# Acly (ATP-citrate synthase) in Drosophila melanogaster

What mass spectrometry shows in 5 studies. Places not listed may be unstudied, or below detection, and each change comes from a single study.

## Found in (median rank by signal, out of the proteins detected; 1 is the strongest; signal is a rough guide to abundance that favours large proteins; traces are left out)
  prepupa | #140 of 6900 (1 study)
  larva | #200 of 5100 (2 studies, 180 to 220)
  testis | #300 of 5700 (1 study)
  S2 cells (Drosophila melanogaster with Cricket paralysis virus) | #250 of 1400 (1 study)
  embryo | #280 of 1600 (1 study)
  S2 cells | #270 of 1400 (1 study)

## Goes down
  POLγ exonuclease-deficient mtDNA mutator vs tamas wild-type control, in whole third instar Drosophila melanogaster larvae: 1.8x (n=4)